Caenorhabditis elegans UDP-GlucuronosylTransferase (ugt-28)

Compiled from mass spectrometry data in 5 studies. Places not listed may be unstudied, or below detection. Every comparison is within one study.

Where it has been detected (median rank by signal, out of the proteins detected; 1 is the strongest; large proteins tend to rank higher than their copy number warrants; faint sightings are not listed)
- young adult — rank 3100 of 4900 (1 study)

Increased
- whole L1 larvae of Caenorhabditis elegans (wild type N2) | UV-B (60 mJ/cm2, 6 h) vs mock treatment | 2.5× (n=5)
- whole L1 larvae of Caenorhabditis elegans lin-52(n771) mutants | UV-B (60 mJ/cm2, 6 h) vs mock treatment | 3.3× (n=5)
- insoluble protein aggregates from Caenorhabditis elegans | day 6 vs day 0, wild type | 4.3× (n=3)
- whole adult C. elegans worms | day 5 vs day 1 of adulthood, wild type | 6.9× (n=4)
- whole adult C. elegans worms | day 15 vs day 1 of adulthood, wild type | 10× (n=4)

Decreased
- whole Caenorhabditis elegans worms | ufd-3 mutant vs wild type | 1.7× (n=3)